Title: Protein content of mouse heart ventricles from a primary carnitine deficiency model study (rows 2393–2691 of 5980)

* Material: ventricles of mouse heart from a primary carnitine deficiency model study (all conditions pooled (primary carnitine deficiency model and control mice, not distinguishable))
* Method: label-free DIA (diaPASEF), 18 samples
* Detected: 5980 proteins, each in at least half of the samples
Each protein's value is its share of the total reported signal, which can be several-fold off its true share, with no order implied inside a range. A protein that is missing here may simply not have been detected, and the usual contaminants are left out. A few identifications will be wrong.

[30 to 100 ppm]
symbol	protein id	protein
Aak1	Q3UHJ0	AP2-associated protein kinase 1
Aarsd1	Q3THG9	Alanyl-tRNA editing protein Aarsd1
Abcd1	P48410	ATP-binding cassette sub-family D member 1
Abhd12	Q99LR1	Lysophosphatidylserine lipase ABHD12
Acad10	Q8K370	Acyl-CoA dehydrogenase family member 10
Acox3	Q9EPL9	Peroxisomal acyl-coenzyme A oxidase 3
Adgre5	Q9Z0M6	Adhesion G protein-coupled receptor E5
Afdn	Q9QZQ1	Afadin
Afg3l1	Q920A7	Mitochondrial inner membrane m-AAA protease component AFG3L1
Ago2	Q8CJG0	Protein argonaute-2
Agrn	A2ASQ1	Agrin
Aifm2	Q8BUE4	Ferroptosis suppressor protein 1
Aip	O08915	AH receptor-interacting protein
Anks1a	P59672	Ankyrin repeat and SAM domain-containing protein 1A
Anp32e	P97822	Acidic leucine-rich nuclear phosphoprotein 32 family member E
Ap1g1	P22892	AP-1 complex subunit gamma-1
Ap1s2	Q9DB50	AP-1 complex subunit sigma-2
Arfgap1	Q9EPJ9	ADP-ribosylation factor GTPase-activating protein 1
Arhgdib	Q61599	Rho GDP-dissociation inhibitor 2
Asb2	Q8K0L0	Ankyrin repeat and SOCS box protein 2
Atp2a3	Q64518	Sarcoplasmic/endoplasmic reticulum calcium ATPase 3
Atp6v1h	Q8BVE3	V-type proton ATPase subunit H
Bag1	Q60739	BAG family molecular chaperone regulator 1
Bak1	O08734	Bcl-2 homologous antagonist/killer
Bax	Q07813	Apoptosis regulator BAX
Bnip3	O55003	BCL2/adenovirus E1B 19 kDa protein-interacting protein 3
Bub3	Q9WVA3	Mitotic checkpoint protein BUB3
Ca3	P16015	Carbonic anhydrase 3
Cad	B2RQC6	Multifunctional protein CAD
Camk2g	Q923T9	Calcium/calmodulin-dependent protein kinase type II subunit gamma
Card19	Q9D1I2	Caspase recruitment domain-containing protein 19
Casp6	O08738	Caspase-6
Cast	P51125	Calpastatin
Ccdc124	Q9D8X2	Coiled-coil domain-containing protein 124
Ccdc47	Q9D024	PAT complex subunit CCDC47
Cd38	P56528	ADP-ribosyl cyclase/cyclic ADP-ribose hydrolase 1
Cd5l	Q9QWK4	CD5 antigen-like
Cdc37l1	Q9CZP7	Hsp90 co-chaperone Cdc37-like 1
Cdc42ep1	Q91W92	Cdc42 effector protein 1
Cdv3	Q4VAA2	Protein CDV3
Celf2	Q9Z0H4	CUGBP Elav-like family member 2
Chad	O55226	Chondroadherin
Chpt1	Q8C025	Cholinephosphotransferase 1
Cmas	Q99KK2	N-acylneuraminate cytidylyltransferase
Cnpy2	Q9QXT0	Protein canopy homolog 2
Coasy	Q9DBL7	Bifunctional coenzyme A synthase
Commd2	Q8BXC6	COMM domain-containing protein 2
Copg1	Q9QZE5	Coatomer subunit gamma-1
Cops7a	Q9CZ04	COP9 signalosome complex subunit 7a
Cox16	Q9CR63	Cytochrome c oxidase assembly protein COX16 homolog, mitochondrial
Cpeb3	Q7TN99	Cytoplasmic polyadenylation element-binding protein 3
Cpne1	Q8C166	Copine-1
Csnk2b	P67871	Casein kinase II subunit beta
Csrp2	P97314	Cysteine and glycine-rich protein 2
Cst3	P21460	Cystatin-C
Cstb	Q62426	Cystatin-B
Ctsf	Q9R013	Cathepsin F
Cul3	Q9JLV5	Cullin-3
Cul4a	Q3TCH7	Cullin-4A
Cyp4b1	Q64462	Cytochrome P450 4B1
Czib	Q8BHG2	CXXC motif containing zinc binding protein
Dars2	Q8BIP0	Aspartate--tRNA ligase, mitochondrial
Dctn5	Q9QZB9	Dynactin subunit 5
Dctpp1	Q9QY93	dCTP pyrophosphatase 1
Ddx19a	Q61655	ATP-dependent RNA helicase DDX19A
Dek	Q7TNV0	Protein DEK
Derl1	Q99J56	Derlin-1
Dnaja1	P63037	DnaJ homolog subfamily A member 1
Dnajb6	O54946	DnaJ homolog subfamily B member 6
Drg1	P32233	Developmentally-regulated GTP-binding protein 1
Dtd1	Q9DD18	D-aminoacyl-tRNA deacylase 1
Dusp23	Q6NT99	Dual specificity protein phosphatase 23
Dusp28	Q8BTR5	Dual specificity phosphatase 28
Eef1e1	Q9D1M4	Eukaryotic translation elongation factor 1 epsilon-1
Ehbp1	Q69ZW3	EH domain-binding protein 1
Ehhadh	Q9DBM2	Peroxisomal bifunctional enzyme
Eif5b	Q05D44	Eukaryotic translation initiation factor 5B
Emc10	Q3TAS6	ER membrane protein complex subunit 10
Enah	Q03173	Protein enabled homolog
Endod1	Q8C522	Endonuclease domain-containing 1 protein
Epb42	P49222	Protein 4.2
Epdr1	Q99M71	Mammalian ependymin-related protein 1
Esyt2	Q3TZZ7	Extended synaptotagmin-2
F11r	O88792	Junctional adhesion molecule A
FAM120A	Q6A0A9	Constitutive coactivator of PPAR-gamma-like protein 1
Fastkd2	Q922E6	FAST kinase domain-containing protein 2, mitochondrial
G3bp2	P97379	Ras GTPase-activating protein-binding protein 2
Galk2	Q68FH4	N-acetylgalactosamine kinase
Gatb	Q99JT1	Glutamyl-tRNA(Gln) amidotransferase subunit B, mitochondrial
Gbp6	A0A0G2JDV3	Guanylate-binding protein 6
Gbp7	Q91Z40	Guanylate-binding protein 7
Gbp9	Q8BTS3	Guanylate-binding protein 9
Gclm	O09172	Glutamate--cysteine ligase regulatory subunit
Gcn1	E9PVA8	Stalled ribosome sensor GCN1
Get4	Q9D1H7	Golgi to ER traffic protein 4 homolog
Gnao1	P18872	Guanine nucleotide-binding protein G(o) subunit alpha
Gnaq	P21279	Guanine nucleotide-binding protein G(q) subunit alpha
Grcc10	O35127	Protein C10
Grsf1	Q8C5Q4	G-rich sequence factor 1
Gsk3a	Q2NL51	Glycogen synthase kinase-3 alpha
Gstt2	Q61133	Glutathione S-transferase theta-2
Gtf3c5	Q8R2T8	General transcription factor 3C polypeptide 5
Gtpbp1	O08582	GTP-binding protein 1
Gtpbp4	Q99ME9	GTP-binding protein 4
Guf1	Q8C3X4	Translation factor Guf1, mitochondrial
Hat1	Q8BY71	Histone acetyltransferase type B catalytic subunit
Hax1	O35387	HCLS1-associated protein X-1
Hcfc1	Q61191	Host cell factor 1
Hdgfl3	Q9JMG7	Hepatoma-derived growth factor-related protein 3
Hdhd3	Q9CYW4	Haloacid dehalogenase-like hydrolase domain-containing protein 3
Heatr1	G3X9B1	HEAT repeat-containing protein 1
Herc4	Q6PAV2	Probable E3 ubiquitin-protein ligase HERC4
Hgs	Q99LI8	Hepatocyte growth factor-regulated tyrosine kinase substrate
Hpcal1	P62748	Hippocalcin-like protein 1
Hprt1	P00493	Hypoxanthine-guanine phosphoribosyltransferase
Hydin	Q80W93	Hydrocephalus-inducing protein
Ifitm3	Q9CQW9	Interferon-induced transmembrane protein 3
Igbp1	Q61249	Immunoglobulin-binding protein 1
Igf2r	Q07113	Cation-independent mannose-6-phosphate receptor
Igkv1-135	A0A0B4J1H7	Immunoglobulin kappa variable 1-135
Igkv2-137	A0A0B4J1H6	Immunoglobulin kappa chain variable 2-137
Igkv5-48	P01642	Immunoglobulin kappa variable 5-48
Inpp1	P49442	Inositol polyphosphate 1-phosphatase
Inppl1	Q6P549	Phosphatidylinositol 3,4,5-trisphosphate 5-phosphatase 2
Irf3	P70671	Interferon regulatory factor 3
Itih3	Q61704	Inter-alpha-trypsin inhibitor heavy chain H3
Jchain	P01592	Immunoglobulin J chain
Khk	P97328	Ketohexokinase
Kif13b	A0A286YCV9	Kinesin family member 13B
Kpna1	Q60960	Importin subunit alpha-5
Kpna6	O35345	Importin subunit alpha-7
Krt19	P19001	Keratin, type I cytoskeletal 19
Lamtor2	Q9JHS3	Ragulator complex protein LAMTOR2
Larp4	Q8BWW4	La-related protein 4
Lars1	Q8BMJ2	Leucine--tRNA ligase, cytoplasmic
Lgals3	P16110	Galectin-3
Lpgat1	Q91YX5	Acyl-CoA:lysophosphatidylglycerol acyltransferase 1
Lsm3	P62311	U6 snRNA-associated Sm-like protein LSm3
Lsm4	Q9QXA5	U6 snRNA-associated Sm-like protein LSm4
Macf1	Q9QXZ0	Microtubule-actin cross-linking factor 1, isoforms 1/2/3/4
Magt1	Q9CQY5	Dolichyl-diphosphooligosaccharide--protein glycosyltransferase subunit MAGT1
Mapkapk2	P49138	MAP kinase-activated protein kinase 2
Mavs	Q8VCF0	Mitochondrial antiviral-signaling protein
Mcu	Q3UMR5	Calcium uniporter protein, mitochondrial
Metap1	Q8BP48	Methionine aminopeptidase 1
Mob2	Q8VI63	MOB kinase activator 2
Mospd1	Q8VEL0	Motile sperm domain-containing protein 1
Mpdu1	Q9R0Q9	Mannose-P-dolichol utilization defect 1 protein
Mprip	P97434	Myosin phosphatase Rho-interacting protein
Mrpl2	Q9D773	Large ribosomal subunit protein uL2m
Mrpl27	Q99N92	Large ribosomal subunit protein bL27m
Mrpl40	Q9Z2Q5	Large ribosomal subunit protein mL40
Mrpl48	Q8JZS9	Large ribosomal subunit protein mL48
Mrps17	Q9CQE3	Small ribosomal subunit protein uS17m
Mrps18c	Q8R2L5	Small ribosomal subunit protein bS18m
Mrps21	P58059	Small ribosomal subunit protein bS21m
Myg1	Q9JK81	MYG1 exonuclease
Myh10	Q61879	Myosin-10
Myo1b	P46735	Unconventional myosin-Ib
Naga	Q9QWR8	Alpha-N-acetylgalactosaminidase
Nckap1	P28660	Nck-associated protein 1
Nfib	P97863	Nuclear factor 1 B-type
Nhlrc2	Q8BZW8	NHL repeat-containing protein 2
Nln	Q91YP2	Neurolysin, mitochondrial
Nudcd2	Q9CQ48	NudC domain-containing protein 2
Numa1	E9Q7G0	Nuclear mitotic apparatus protein 1
Paip1	Q8VE62	Polyadenylate-binding protein-interacting protein 1
Paox	Q8C0L6	Peroxisomal N(1)-acetyl-spermine/spermidine oxidase
Parp1	P11103	Poly [ADP-ribose] polymerase 1
Pdcd6	P12815	Programmed cell death protein 6
Pde3a	Q9Z0X4	cGMP-inhibited 3',5'-cyclic phosphodiesterase 3A
Pecam1	Q08481	Platelet endothelial cell adhesion molecule
Pelo	Q80X73	Protein pelota homolog
Pfdn5	Q9WU28	Prefoldin subunit 5
Pggt1b	Q8BUY9	Geranylgeranyl transferase type-1 subunit beta
Pgm3	Q9CYR6	Phosphoacetylglucosamine mutase
Pgrmc2	Q80UU9	Membrane-associated progesterone receptor component 2
Phka1	P18826	Phosphorylase b kinase regulatory subunit alpha, skeletal muscle isoform
Phospho1	Q8R2H9	Phosphoethanolamine/phosphocholine phosphatase
Phyhd1	Q9DB26	Phytanoyl-CoA dioxygenase domain-containing protein 1
Pi4ka	E9Q3L2	Phosphatidylinositol 4-kinase alpha
Pin1	Q9QUR7	Peptidyl-prolyl cis-trans isomerase NIMA-interacting 1
Pisd	Q8BSF4	Phosphatidylserine decarboxylase proenzyme, mitochondrial
Plbd2	Q3TCN2	Putative phospholipase B-like 2
Plekha6	Q7TQG1	Pleckstrin homology domain-containing family A member 6
Plxnb2	B2RXS4	Plexin-B2
Ppat	Q8CIH9	Amidophosphoribosyltransferase
Ppcs	Q8VDG5	Phosphopantothenate--cysteine ligase
Ppip5k2	Q6ZQB6	Inositol hexakisphosphate and diphosphoinositol-pentakisphosphate kinase 2
Ppm1g	Q61074	Protein phosphatase 1G
Ppox	P51175	Protoporphyrinogen oxidase
Prrc2a	Q7TSC1	Protein PRRC2A
Ptbp3	Q8BHD7	Polypyrimidine tract-binding protein 3
Ptrhd1	D3Z4S3	Putative peptidyl-tRNA hydrolase PTRHD1
Q9CRC3	Q9CRC3	UPF0235 protein C15orf40 homolog
Rab9a	Q9R0M6	Ras-related protein Rab-9A
Rabif	Q91X96	Guanine nucleotide exchange factor MSS4
Rala	P63321	Ras-related protein Ral-A
Rap2c	Q8BU31	Ras-related protein Rap-2c
Rbfox1	Q9JJ43	RNA binding protein fox-1 homolog 1
Rbp1	Q00915	Retinol-binding protein 1
Rcc2	Q8BK67	Protein RCC2
Rdh13	Q8CEE7	Retinol dehydrogenase 13
Rfc1	P35601	Replication factor C subunit 1
Rilp	Q5ND29	Rab-interacting lysosomal protein
Rmdn3	Q3UJU9	Regulator of microtubule dynamics protein 3
Rnf123	Q5XPI3	E3 ubiquitin-protein ligase RNF123
Rpe	Q8VEE0	Ribulose-phosphate 3-epimerase
S100a4	P07091	Protein S100-A4
Serping1	P97290	Plasma protease C1 inhibitor
Sf3a3	Q9D554	Splicing factor 3A subunit 3
Skt	A2AQ25	Sickle tail protein
Slc12a4	Q9JIS8	Solute carrier family 12 member 4
Slc35f6	Q8VE96	Solute carrier family 35 member F6
Smap2	Q7TN29	Stromal membrane-associated protein 2
Smc3	Q9CW03	Structural maintenance of chromosomes protein 3
Smim5	Q8BT42	Small integral membrane protein 5
Smpd1	Q04519	Sphingomyelin phosphodiesterase
Sms	P97355	Spermine synthase
Snx5	Q9D8U8	Sorting nexin-5
Sorbs3	Q9R1Z8	Vinexin
Sra1	Q80VJ2	Steroid receptor RNA activator 1
Srrt	Q99MR6	Serrate RNA effector molecule homolog
Srsf10	Q9R0U0	Serine/arginine-rich splicing factor 10
Srsf6	Q3TWW8	Serine/arginine-rich splicing factor 6
Srsf9	Q9D0B0	Serine/arginine-rich splicing factor 9
Ssb	P32067	Lupus La protein homolog
Ssu72	Q9CY97	RNA polymerase II subunit A C-terminal domain phosphatase SSU72
Stard8	Q8K031	StAR-related lipid transfer protein 8
Tesc	Q9JKL5	Calcineurin B homologous protein 3
Tial1	P70318	Nucleolysin TIAR
Tmem161a	Q8VCA6	Transmembrane protein 161A
Tmem33	Q9CR67	Transmembrane protein 33
Tmem69	Q3KQJ0	Transmembrane protein 69
Tnpo2	Q99LG2	Transportin-2
Tns2	Q8CGB6	Tensin-2
Tomm34	Q9CYG7	Mitochondrial import receptor subunit TOM34
Top2b	Q64511	DNA topoisomerase 2-beta
Trabd	Q99JY4	TraB domain-containing protein
Trappc5	Q9CQA1	Trafficking protein particle complex subunit 5
Trappc6b	Q9D289	Trafficking protein particle complex subunit 6B
Trip10	Q8CJ53	Cdc42-interacting protein 4
Trmt10c	Q3UFY8	tRNA methyltransferase 10 homolog C
Ttc7b	E9Q6P5	Tetratricopeptide repeat protein 7B
Ttll12	Q3UDE2	Tubulin--tyrosine ligase-like protein 12
Tubb6	Q922F4	Tubulin beta-6 chain
Twf1	Q91YR1	Twinfilin-1
Uba3	Q8C878	NEDD8-activating enzyme E1 catalytic subunit
Ubac1	Q8VDI7	Ubiquitin-associated domain-containing protein 1
Ubap2l	Q80X50	Ubiquitin-associated protein 2-like
Uqcc5	Q8C1Q6	Ubiquinol-cytochrome c reductase complex assembly factor 5
Utrn	E9Q6R7	Utrophin
Vmp1	Q99KU0	Vacuole membrane protein 1
Vta1	Q9CR26	Vacuolar protein sorting-associated protein VTA1 homolog
Wdr37	Q8CBE3	WD repeat-containing protein 37
Wipi1	Q8R3E3	WD repeat domain phosphoinositide-interacting protein 1
Xirp1	A0A571BDS0	Xin actin-binding repeat-containing protein 1
Xirp2	Q4U4S6	Xin actin-binding repeat-containing protein 2
Xpnpep1	Q6P1B1	Xaa-Pro aminopeptidase 1
Znrd2	P56873	Protein ZNRD2

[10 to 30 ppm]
symbol	accession	name
Acbd3	Q8BMP6	Golgi resident protein GCP60
Carm1	Q9WVG6	Histone-arginine methyltransferase CARM1
Cpa3	P15089	Mast cell carboxypeptidase A
Cyfip1	Q7TMB8	Cytoplasmic FMR1-interacting protein 1
Dnm3	Q8BZ98	Dynamin-3
Dpp9	Q8BVG4	Dipeptidyl peptidase 9
Drg2	Q9QXB9	Developmentally-regulated GTP-binding protein 2
Eif2a	Q8BJW6	Eukaryotic translation initiation factor 2A
Epn1	Q80VP1	Epsin-1
Fbxo6	Q9QZN4	F-box only protein 6
Fkbp8	O35465	Peptidyl-prolyl cis-trans isomerase FKBP8
Gpat3	Q8C0N2	Glycerol-3-phosphate acyltransferase 3
Gstt1	Q64471	Glutathione S-transferase theta-1
Ighv1-76	A0A0B4J1N0	Immunoglobulin heavy variable 1-76
Kank3	Q9Z1P7	KN motif and ankyrin repeat domain-containing protein 3
L3hypdh	Q9CXA2	Trans-L-3-hydroxyproline dehydratase
Ldhd	Q7TNG8	Probable D-lactate dehydrogenase, mitochondrial
Lrrc2	Q8VDB8	Leucine-rich repeat-containing protein 2
Mto1	Q923Z3	5-taurinomethyluridine-[tRNA] synthase subunit MTO1, mitochondrial
Napg	Q9CWZ7	Gamma-soluble NSF attachment protein
Ndrg1	Q62433	Protein NDRG1
Ndufaf6	A2AIL4	NADH dehydrogenase (ubiquinone) complex I, assembly factor 6
Nudt4	Q8R2U6	Diphosphoinositol polyphosphate phosphohydrolase 2
Pbdc1	Q9D0B6	Protein PBDC1
Pdlim4	P70271	PDZ and LIM domain protein 4
Pip4p2	Q9CZX7	Type 2 phosphatidylinositol 4,5-bisphosphate 4-phosphatase
Ppp2r2d	Q925E7	Serine/threonine-protein phosphatase 2A 55 kDa regulatory subunit B delta isoform
Pqbp1	Q91VJ5	Polyglutamine-binding protein 1
Psen1	P49769	Presenilin-1
Ranbp3	Q9CT10	Ran-binding protein 3
Rbm14	Q8C2Q3	RNA-binding protein 14
Robo2	Q7TPD3	Roundabout homolog 2
Sec16a	E9QAT4	Protein transport protein Sec16A
Slc25a15	Q9WVD5	Mitochondrial ornithine transporter 1
Smyd2	Q8R5A0	N-lysine methyltransferase SMYD2
Snrpf	P62307	Small nuclear ribonucleoprotein F
Tmem242	Q8VCR3	Transmembrane protein 242
Tnpo1	Q8BFY9	Transportin-1
Tsc22d3	Q9Z2S7	TSC22 domain family protein 3